SAOUHSC_00925 ABC transporter domain-containing protein, Staphylococcus aureus [Q2FZR5]

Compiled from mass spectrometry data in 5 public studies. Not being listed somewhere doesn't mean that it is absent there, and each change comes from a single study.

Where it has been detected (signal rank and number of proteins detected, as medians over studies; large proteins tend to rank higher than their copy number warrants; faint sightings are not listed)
- cultured cells: rank 880 of 1400 (3 studies, 300 to 970)

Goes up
- sorafenib-resistant isolate (3rd) vs wild type, in Staphylococcus aureus NCTC 8325 cells grown in B medium: 10× (n=4)

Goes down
- monensin-resistant mutant 1 vs susceptible parent strain, in Staphylococcus aureus USA300 JE2 strains grown in Mueller-Hinton broth: 1.3× (n=2)
- monensin-resistant mutant 2 vs susceptible parent strain, in Staphylococcus aureus USA300 JE2 strains grown in Mueller-Hinton broth: 2.2× (n=2)
- monensin-resistant mutant 3 vs susceptible parent strain, in Staphylococcus aureus USA300 JE2 strains grown in Mueller-Hinton broth: 2.1× (n=2)
- monensin-resistant mutant 4 vs susceptible parent strain, in Staphylococcus aureus USA300 JE2 strains grown in Mueller-Hinton broth: 2.6× (n=2)